## Rattus norvegicus Pgs1 (CDP-diacylglycerol--glycerol-3-phosphate 3-phosphatidyltransferase)

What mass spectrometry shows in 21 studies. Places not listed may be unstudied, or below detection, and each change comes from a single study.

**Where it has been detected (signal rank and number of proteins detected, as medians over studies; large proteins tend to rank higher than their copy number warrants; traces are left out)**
spinal cord [#2100 of 6700 (2 studies, 980 to 3200)]
cultured neuronal cells [#2300 of 6300 (1 study)]
hippocampus [#2700 of 8000 (3 studies, 2100 to 3000)]
medial amygdala [#2600 of 4500 (1 study)]
atrial cardiomyocytes [#2600 of 4400 (1 study)]
frontal cortex [#3200 of 5800 (2 studies, 1700 to 4600)]
INS-1E cells [#4200 of 10000 (1 study)]
prostate [#2700 of 3900 (1 study)]
kidney tubules [#3500 of 5900 (1 study)]
bone marrow mesenchymal stromal cells [#4100 of 7300 (1 study)]
heart [#3900 of 6400 (3 studies, 3100 to 3900)]
cerebellar white matter [#3400 of 4900 (1 study)]
glomerulus [#4100 of 6200 (1 study)]
NR8383 cells [#4200 of 6000 (1 study)]

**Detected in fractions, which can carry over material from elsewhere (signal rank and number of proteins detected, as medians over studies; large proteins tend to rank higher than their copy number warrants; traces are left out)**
INS-1E cells, membranes [#2300 of 9300 (1 study)]

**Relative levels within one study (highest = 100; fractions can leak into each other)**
fractions of INS-1E cells: membranes 100, whole 38, nucleus 24

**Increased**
angiotumoroid (tumor cells plus microvascular fragments) vs microvascular fragment spheroid — angiotumoroids of primary rat breast tumor cells co-cultured with adipose-derived microvascular fragments in low-attachment culture vs spheroids of rat adipose-derived microvascular fragments grown in low-attachment culture — 1.9-fold (n=4)
3 days of differentiation vs undifferentiated myoblasts — membrane-enriched fraction of rat L6 myoblast cell line differentiated into myotubes — 1.3-fold (n=3)

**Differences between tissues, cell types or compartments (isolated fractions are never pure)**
membrane fraction vs total lysate — Rattus norvegicus INS-1E cells — 2.1-fold higher (n=3)
nucleus vs total lysate — Rattus norvegicus INS-1E cells — 1.7-fold lower (n=3)